## Protein-arginine deiminase type-1 (Padi1), Mus musculus

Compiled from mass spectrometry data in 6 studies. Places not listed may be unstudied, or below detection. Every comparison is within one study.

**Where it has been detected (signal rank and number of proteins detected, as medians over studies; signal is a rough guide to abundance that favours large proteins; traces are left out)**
- saliva | rank 650 of 2700 (1 study)
- iKras PDAC cells | rank 3100 of 5100 (1 study)
- striatum | rank 4500 of 7800 (1 study)

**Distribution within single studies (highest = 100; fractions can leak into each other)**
- fractions of 4T1 cells: large extracellular vesicles 100, 2800 g pellet 100, blebbisomes 98, motile vesicles 83, down to small extracellular vesicles 38

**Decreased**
- imiquimod with vehicle gel vs vehicle gel only — back skin of adult mice — 3.5x (n=6)
- corneal abrasion (18 h) vs basal, in Pax6+/- mutant mice — tears of adult female mice — 1.6x (n=5)

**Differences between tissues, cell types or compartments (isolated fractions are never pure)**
- MoVes vs small EVs — extracellular vesicles from mouse 4T1 breast cancer cells — 2.4x higher (n=3)